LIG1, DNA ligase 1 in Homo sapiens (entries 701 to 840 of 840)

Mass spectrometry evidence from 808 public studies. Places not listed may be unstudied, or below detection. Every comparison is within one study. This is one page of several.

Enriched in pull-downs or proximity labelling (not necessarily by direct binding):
- TurboID-TAp53β pull-down vs TurboID alone — streptavidin pull-downs from human U2OS Flp-In T-REx cells expressing TurboID fusions, induced with tetracycline for 24 h — quantified only in TAp53β (n=3)
- TurboID-Δ40p53α pull-down vs TurboID alone — streptavidin pull-downs from human U2OS Flp-In T-REx cells expressing TurboID fusions, induced with tetracycline for 24 h — quantified only in Δ40p53α (n=3)
- FRS2-APEX2 pull-down vs FRS2-mNeonGreen no-APEX control, in serum-free medium — streptavidin pull-downs of biotin-phenol-labeled proteins from human UW228 medulloblastoma cells expressing FRS2 fusions — quantified only in APEX2 serum-free (n=3)

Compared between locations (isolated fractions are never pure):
- embryonal carcinoma cells vs foreskin fibroblasts — Homo sapiens — quantified only in EC cells (n=3)
- cancer-associated fibroblasts vs cancer cell lines — Homo sapiens — 2.4× lower (n=3)
- cortical plate vs ventricular zone — microdissected layers of human developing neocortex — 8.1× lower (n=4, technical repeats)
- nucleus vs cytoplasm in mock-infected cells — Homo sapiens cultured cells — 8.3× lower (n=4)
- embryonic stem cells vs foreskin fibroblasts — Homo sapiens — quantified only in hESCs (n=3)
- fibroblasts vs iPSCs — Homo sapiens — 3.3× lower (n=3)
- foreskin fibroblasts vs H9 embryonic stem cells — Homo sapiens — 1.4× lower (n=3)
- foreskin fibroblasts vs HS980 embryonic stem cells — Homo sapiens — 1.7× lower (n=3)
- microsomes vs cell lysate — human HEK293T cells expressing cleavable epitope-tagged REEP5 — 1.4× lower (n=3)
- microsomes vs cell lysate — human HEK293T cells expressing cleavable epitope-tagged SEC61b — 1.8× lower (n=3)
- HepG2 cells vs PH5CH hepatocytes — Homo sapiens — 3× lower (n=3)
- HLE cells vs PH5CH hepatocytes — Homo sapiens — 1.5× lower (n=3)
- HUVECs vs iPSCs — Homo sapiens — 5.1× lower (n=3)
- hiPS cells vs HEK293 cells, both carrying inducible KRAB-dCas9 — Homo sapiens — 3.2× higher (n=3)
- KURAMOCHI vs OVSAHO cells — Homo sapiens — 2.2× higher (n=6)
- KURAMOCHI vs NIHOVCAR3 cells — Homo sapiens — 2× higher (n=6)
- KURAMOCHI vs CAOV3 cells — Homo sapiens — 3× higher (n=6)
- low-density vs normal-density neutrophils, both from G-CSF-treated donors — Homo sapiens — 35× higher (n=6)
- nucleus vs whole cell input — human neural stem cells — 2× lower (n=4)
- nucleus vs cytosol — human neural stem cells — 2.3× lower (n=4)
- hSYN1::dTomato+ neurons vs SOX2::EGFP+ progenitors at day 40 — Homo sapiens — 2.7× lower (n=3)
- hSYN1::dTomato+ neurons vs SOX2::EGFP+ progenitors at day 60 — Homo sapiens — 2.5× lower (n=3)
- hSYN1::dTomato+ neurons vs SOX2::EGFP+ progenitors at day 90 — Homo sapiens — 2.3× lower (n=3)
- hSYN1::dTomato+ neurons vs SOX2::EGFP+ progenitors at day 120 — Homo sapiens — 2.3× lower (n=3)
- PC3 vs 22RV1 cells, both vehicle controls in full medium — Homo sapiens — 2.7× lower (n=2)
- skull vs pelvis — Homo sapiens — 1.7× lower (n=15)

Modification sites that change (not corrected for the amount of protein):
- K22 acetylation (P18858): MS-275 (3 µM, 24 h) vs untreated — human HAP1 cells — 1.6× lower (n=3)
- K22 acetylation (P18858): HDAC3 knockout with catalytically inactive HDAC3 vs wild type — human HAP1 cells — 1.6× lower (n=3)
- K882 acetylation (P18858): HDAC3 knockout with catalytically inactive HDAC3 vs wild type — human HAP1 cells — 1.3× lower (n=3)
- S114 phosphorylation (P18858): cisplatin for 24 h vs untreated, V5-CT45 cells — human OVCAR5 ovarian cancer cells — 4.2× higher (n=4)
- S141 phosphorylation (P18858): cardiac progenitor cell EVs (30 min) vs PBS — human HMEC-1 microvascular endothelial cells — 1.5× lower (n=3)
- S141 phosphorylation (P18858): activation for 6 h vs unstimulated — human Jurkat T cells — 1.7× lower (n=3)
- S141 phosphorylation (P18858): cisplatin for 24 h vs untreated, V5-CT45 cells — human OVCAR5 ovarian cancer cells — 2.5× higher (n=4)
- S141 phosphorylation (P18858): DYRK1B-SFB overexpression (doxycycline, 36 h) vs DYRK1B control line — human RPE1 epithelial cells — 1.4× lower (n=2)
- S141 phosphorylation (P18858): DYRK1A(WT)-SFB overexpression vs parental — human RPE-1 retinal pigment epithelial cells — 4.2× lower (n=4)
- S141 phosphorylation (P18858): kinase-dead DYRK1A(K188R)-SFB vs wild-type DYRK1A-SFB overexpression — human RPE-1 retinal pigment epithelial cells — 6.5× higher (n=4)
- S141 phosphorylation (P18858): 4 days vs 0 min of differentiation — human pluripotent stem cells differentiating into cerebral organoids — 1.3× lower (n=4)
- S141 phosphorylation (P18858): 8 days vs 0 min of differentiation — human pluripotent stem cells differentiating into cerebral organoids — 1.5× lower (n=4)
- S141 phosphorylation (P18858): 10 µM ALGERNON (72 h) vs untreated — human U251 glioblastoma cells — 1.9× higher (n=4)
- S141 phosphorylation (P18858): SP600125 (10 µM, 48 h) vs DMSO — human U2OS cells — 3.8× higher (n=3)
- S163 phosphorylation (P18858): 8 days vs 0 min of differentiation — human pluripotent stem cells differentiating into cerebral organoids — 1.7× lower (n=4)
- S199 phosphorylation (P18858): okadaic acid vs untreated — human retinal pigment epithelial cells — 1.5× lower (n=3)
- S199 phosphorylation (P18858): 4 days vs 0 min of differentiation — human pluripotent stem cells differentiating into cerebral organoids — 1.4× lower (n=4)
- S199 phosphorylation (P18858): 8 days vs 0 min of differentiation — human pluripotent stem cells differentiating into cerebral organoids — 1.4× lower (n=4)
- S201 phosphorylation (P18858): orthochromatic stage vs polychromatophilic stage — FACS-sorted erythroid cells from in vitro differentiation of human CD34+ hematopoietic stem and progenitor cells — 2.9× lower (n=4)
- S201 phosphorylation (P18858): cisplatin for 24 h vs untreated, V5 control cells — human OVCAR5 ovarian cancer cells — 2.9× higher (n=4)
- S201 phosphorylation (P18858): DYRK1A(WT)-SFB overexpression vs parental — human RPE-1 retinal pigment epithelial cells — 3.2× lower (n=4)
- S201 phosphorylation (P18858): kinase-dead DYRK1A(K188R)-SFB vs wild-type DYRK1A-SFB overexpression — human RPE-1 retinal pigment epithelial cells — 4.1× higher (n=4)
- S201 phosphorylation (P18858): 10 µM ALGERNON (72 h) vs untreated — human U251 glioblastoma cells — 1.8× higher (n=4)
- S47 phosphorylation (P18858): activation for 6 h vs unstimulated — human Jurkat T cells — 1.6× lower (n=3)
- S47 phosphorylation (P18858): cisplatin for 24 h vs untreated, V5-CT45 cells — human OVCAR5 ovarian cancer cells — 2.1× higher (n=4)
- S47 phosphorylation (P18858): copanlisib (24 h) vs vehicle control (24 h) — human pancreatic ductal adenocarcinoma cells — 1.8× lower (n=3)
- S47 phosphorylation (P18858): copanlisib plus subasumstat (24 h) vs vehicle control (24 h) — human pancreatic ductal adenocarcinoma cells — 1.7× lower (n=3)
- S47 phosphorylation (P18858): DYRK1B-SFB overexpression (doxycycline, 36 h) vs DYRK1B control line — human RPE1 epithelial cells — 6.6× lower (n=2)
- S47 phosphorylation (P18858): 10 µM ALGERNON (72 h) vs untreated — human U251 glioblastoma cells — 1.7× higher (n=4)
- S51 phosphorylation (P18858): hypoxia and glucose deprivation vs normoxia and glucose-replete — human 5637 bladder cancer cells — 2.4× lower (n=3)
- S51 phosphorylation (P18858): MRTX1257 (24 h) vs DMSO — human NCI-H358 lung cancer cells — 1.8× lower (n=4)
- S51 phosphorylation (P18858): activation for 6 h vs unstimulated — human Jurkat T cells — 1.9× lower (n=3)
- S51 phosphorylation (P18858): MRTX1257 (24 h) vs DMSO — human MIA PaCa-2 pancreatic cancer cells — 2.1× lower (n=4)
- S51 phosphorylation (P18858): vvDD-IL2 vaccinia virus infection vs mock — human PANC-1 pancreatic carcinoma cells — 1.3× lower (n=4)
- S51 phosphorylation (P18858): copanlisib plus subasumstat (24 h) vs vehicle control (24 h) — human pancreatic ductal adenocarcinoma cells — 2.1× lower (n=3)
- S51 phosphorylation (P18858): okadaic acid vs untreated — human retinal pigment epithelial cells — 1.5× lower (n=3)
- S51 phosphorylation (P18858): SCF (30 min) vs untreated — human skin-derived mast cells cultured from skin — 1.6× lower (n=3)
- S51 phosphorylation (P18858): SCF (30 min) vs untreated — human skin-derived mast cells cultured from foreskin tissue — 1.6× lower (n=3)
- S51 phosphorylation (P18858): 4 days vs 0 min of differentiation — human pluripotent stem cells differentiating into cerebral organoids — 1.5× lower (n=4)
- S51 phosphorylation (P18858): 8 days vs 0 min of differentiation — human pluripotent stem cells differentiating into cerebral organoids — 1.6× lower (n=4)
- S51 phosphorylation (P18858): MRTX1257 (24 h) vs DMSO — human SW837 colorectal cancer cells — 1.4× lower (n=4)
- S51 phosphorylation (P18858): MRTX1257 (72 h) vs DMSO — human SW837 colorectal cancer cells — 1.4× lower (n=4)
- S66 phosphorylation (P18858): hypoxia and glucose deprivation vs normoxia and glucose-replete — human 5637 bladder cancer cells — 2× lower (n=3)
- S66 phosphorylation (P18858): orthochromatic stage vs polychromatophilic stage — FACS-sorted erythroid cells from in vitro differentiation of human CD34+ hematopoietic stem and progenitor cells — 3× lower (n=4)
- S66 phosphorylation (P18858): MRTX1257 (24 h) vs DMSO — human NCI-H358 lung cancer cells — 1.7× higher (n=4)
- S66 phosphorylation (P18858): Salmonella infection (2 h) vs uninfected — human HCT116 cells — 1.9× higher (n=3)
- S66 phosphorylation (P18858): MRTX1257 (24 h) vs DMSO — human MIA PaCa-2 pancreatic cancer cells — 1.3× higher (n=4)
- S66 phosphorylation (P18858): cisplatin for 24 h vs untreated, V5-CT45 cells — human OVCAR5 ovarian cancer cells — 1.7× higher (n=4)
- S66 phosphorylation (P18858): DYRK1B-SFB overexpression (doxycycline, 36 h) vs DYRK1B control line — human RPE1 epithelial cells — 1.7× lower (n=2)
- S66 phosphorylation (P18858): DYRK1A(WT)-SFB overexpression vs parental — human RPE-1 retinal pigment epithelial cells — 2.4× lower (n=4)
- S66 phosphorylation (P18858): kinase-dead DYRK1A(K188R)-SFB vs wild-type DYRK1A-SFB overexpression — human RPE-1 retinal pigment epithelial cells — 2.1× higher (n=4)
- S66 phosphorylation (P18858): 10 µM ALGERNON (72 h) vs untreated — human U251 glioblastoma cells — 1.8× higher (n=4)
- S66 phosphorylation (P18858): longdaysin (10 µM, 48 h) vs DMSO — human U2OS cells — 1.5× lower (n=3)
- S66 phosphorylation (P18858): ETC-159 (56 h) vs vehicle — orthotopic xenograft tumours of human HPAF-II pancreatic cancer cells in NSG mice — 3.7× lower (n=5)
- S76 phosphorylation (P18858): hypoxia and glucose deprivation vs normoxia and glucose-replete — human 5637 bladder cancer cells — 1.9× lower (n=3)
- S76 phosphorylation (P18858): orthochromatic stage vs polychromatophilic stage — FACS-sorted erythroid cells from in vitro differentiation of human CD34+ hematopoietic stem and progenitor cells — 4.1× lower (n=4)
- S76 phosphorylation (P18858): MRTX1257 (24 h) vs DMSO — human MIA PaCa-2 pancreatic cancer cells — 1.3× lower (n=4)
- S76 phosphorylation (P18858): cisplatin for 24 h vs untreated, V5-CT45 cells — human OVCAR5 ovarian cancer cells — 1.7× higher (n=4)
- S76 phosphorylation (P18858): vvDD-IL2 vaccinia virus infection vs mock — human PANC-1 pancreatic carcinoma cells — 1.5× lower (n=4)
- S76 phosphorylation (P18858): USP7 inhibitor (2 h) vs untreated — human retinal pigment epithelial cells — 1.5× lower (n=3)
- S76 phosphorylation (P18858): USP7 inhibitor (4 h) vs untreated — human retinal pigment epithelial cells — 1.7× lower (n=2)
- S76 phosphorylation (P18858): okadaic acid vs untreated — human retinal pigment epithelial cells — 1.8× lower (n=3)
- S76 phosphorylation (P18858): DYRK1B-SFB overexpression (doxycycline, 36 h) vs DYRK1B control line — human RPE1 epithelial cells — 2.5× lower (n=2)
- S76 phosphorylation (P18858): DYRK1A(WT)-SFB overexpression vs parental — human RPE-1 retinal pigment epithelial cells — 5.7× lower (n=4)
- S76 phosphorylation (P18858): kinase-dead DYRK1A(K188R)-SFB vs wild-type DYRK1A-SFB overexpression — human RPE-1 retinal pigment epithelial cells — 5.6× higher (n=4)
- S76 phosphorylation (P18858): 8 days vs 0 min of differentiation — human pluripotent stem cells differentiating into cerebral organoids — 1.3× lower (n=4)
- S76 phosphorylation (P18858): 10 µM ALGERNON (72 h) vs untreated — human U251 glioblastoma cells — 1.8× higher (n=4)
- S76 phosphorylation (P18858): DYRK1A knockdown (doxycycline 72 h) vs same cells without doxycycline — human U251 glioblastoma cells carrying doxycycline-inducible shRNA — 1.5× higher (n=4)
- S76 phosphorylation (P18858): longdaysin (10 µM, 48 h) vs DMSO — human U2OS cells — 1.7× lower (n=3)
- S76 phosphorylation (P18858): ETC-159 (56 h) vs vehicle — orthotopic xenograft tumours of human HPAF-II pancreatic cancer cells in NSG mice — 4.6× lower (n=5)
- S819 phosphorylation (P18858): DYRK1A(WT)-SFB overexpression vs parental — human RPE-1 retinal pigment epithelial cells — 2× lower (n=4)
- S819 phosphorylation (P18858): kinase-dead DYRK1A(K188R)-SFB vs wild-type DYRK1A-SFB overexpression — human RPE-1 retinal pigment epithelial cells — 1.7× higher (n=4)
- S88 phosphorylation (P18858): 10% serum (10 min) vs untreated — human BT-474 cells — 8.2× lower (n=4)
- S91 phosphorylation (P18858): cisplatin for 24 h vs untreated, V5 control cells — human OVCAR5 ovarian cancer cells — 2.7× higher (n=4)
- S91 phosphorylation (P18858): cisplatin for 24 h vs untreated, V5-CT45 cells — human OVCAR5 ovarian cancer cells — 2.7× higher (n=4)
- S911 and/or S913 phosphorylation (P18858): vvDD-IL2 vaccinia virus infection vs mock — human PANC-1 pancreatic carcinoma cells — 1.6× lower (n=4)
- S911 and/or S913 phosphorylation (P18858): okadaic acid vs untreated — human retinal pigment epithelial cells — 1.4× lower (n=3)
- S911 and/or S913 phosphorylation (P18858): LB-100 (4 µM, 12 h) vs untreated — human SW-480 colorectal adenocarcinoma cells — 1.5× lower (n=4)
- S913 phosphorylation (P18858): DYRK1A(WT)-SFB overexpression vs parental — human RPE-1 retinal pigment epithelial cells — 2.8× lower (n=4)
- S913 phosphorylation (P18858): kinase-dead DYRK1A(K188R)-SFB vs wild-type DYRK1A-SFB overexpression — human RPE-1 retinal pigment epithelial cells — 2.1× higher (n=4)
- S98 phosphorylation (P18858): cisplatin for 24 h vs untreated, V5-CT45 cells — human OVCAR5 ovarian cancer cells — 8.1× higher (n=4)
- T182 phosphorylation (P18858): 8 days vs 0 min of differentiation — human pluripotent stem cells differentiating into cerebral organoids — 1.4× lower (n=4)
- T183 phosphorylation (P18858): activation for 6 h vs unstimulated — human Jurkat T cells — 1.9× lower (n=3)
- T183 phosphorylation (P18858): okadaic acid vs untreated — human retinal pigment epithelial cells — 1.3× lower (n=3)
- T183 phosphorylation (P18858): DYRK1B-SFB overexpression (doxycycline, 36 h) vs DYRK1B control line — human RPE1 epithelial cells — 2.1× lower (n=2)
- T183 phosphorylation (P18858): DYRK1A(WT)-SFB overexpression vs parental — human RPE-1 retinal pigment epithelial cells — 4.1× lower (n=4)
- T183 phosphorylation (P18858): kinase-dead DYRK1A(K188R)-SFB vs wild-type DYRK1A-SFB overexpression — human RPE-1 retinal pigment epithelial cells — 5.6× higher (n=4)
- T183 phosphorylation (P18858): 8 days vs 0 min of differentiation — human pluripotent stem cells differentiating into cerebral organoids — 1.5× lower (n=4)
- T183 phosphorylation (P18858): 10 µM ALGERNON (72 h) vs untreated — human U251 glioblastoma cells — 1.6× higher (n=4)
- T195 phosphorylation (P18858): hypoxia and glucose deprivation vs normoxia and glucose-replete — human 5637 bladder cancer cells — 2.4× lower (n=3)
- T195 phosphorylation (P18858): orthochromatic stage vs polychromatophilic stage — FACS-sorted erythroid cells from in vitro differentiation of human CD34+ hematopoietic stem and progenitor cells — 3.9× lower (n=4)
- T195 phosphorylation (P18858): long-term estrogen-deprived (LTED) vs parental, both serum-starved and unstimulated — human MCF7 breast cancer cells — 4.6× higher (n=3)
- T195 phosphorylation (P18858): cisplatin for 24 h vs untreated, V5 control cells — human OVCAR5 ovarian cancer cells — 2× higher (n=4)
- T195 phosphorylation (P18858): vvDD-IL2 vaccinia virus infection vs mock — human PANC-1 pancreatic carcinoma cells — 1.4× lower (n=4)
- T195 phosphorylation (P18858): okadaic acid vs untreated — human retinal pigment epithelial cells — 1.4× lower (n=3)
- T195 phosphorylation (P18858): DYRK1B-SFB overexpression (doxycycline, 36 h) vs DYRK1B control line — human RPE1 epithelial cells — 1.3× lower (n=2)
- T195 phosphorylation (P18858): DYRK1A(WT)-SFB overexpression vs parental — human RPE-1 retinal pigment epithelial cells — 3× lower (n=4)
- T195 phosphorylation (P18858): kinase-dead DYRK1A(K188R)-SFB vs wild-type DYRK1A-SFB overexpression — human RPE-1 retinal pigment epithelial cells — 3.8× higher (n=4)
- T195 phosphorylation (P18858): 4 days vs 0 min of differentiation — human pluripotent stem cells differentiating into cerebral organoids — 1.4× lower (n=4)
- T195 phosphorylation (P18858): 8 days vs 0 min of differentiation — human pluripotent stem cells differentiating into cerebral organoids — 1.4× lower (n=4)
- T197 phosphorylation (P18858): 4 days vs 0 min of differentiation — human pluripotent stem cells differentiating into cerebral organoids — 1.3× lower (n=4)
- T197 phosphorylation (P18858): 8 days vs 0 min of differentiation — human pluripotent stem cells differentiating into cerebral organoids — 1.7× lower (n=4)
- T233 phosphorylation (P18858): 10% serum (10 min) vs untreated — human HaCaT cells — 2× lower (n=4)
- T233 phosphorylation (P18858): activation for 15 min vs unstimulated — human Jurkat T cells — 2.1× lower (n=3)
- T233 phosphorylation (P18858): activation for 6 h vs unstimulated — human Jurkat T cells — 2.9× lower (n=3)
- T233 phosphorylation (P18858): MRTX1257 (24 h) vs DMSO — human MIA PaCa-2 pancreatic cancer cells — 1.8× lower (n=4)
- T233 phosphorylation (P18858): vvDD-IL2 vaccinia virus infection vs mock — human PANC-1 pancreatic carcinoma cells — 1.8× lower (n=4)
- T233 phosphorylation (P18858): DYRK1B-SFB overexpression (doxycycline, 36 h) vs DYRK1B control line — human RPE1 epithelial cells — 1.4× lower (n=2)
- T233 phosphorylation (P18858): MRTX1257 (72 h) vs DMSO — human SW837 colorectal cancer cells — 1.9× lower (n=4)
- T97 phosphorylation (P18858): 10% serum (10 min) vs untreated — human DLD-1 cells — 160× lower (n=4)
- T97 phosphorylation (P18858): additional 10% serum (10 min) vs untreated — human SU-DHL-4 cells — 6.7× lower (n=4)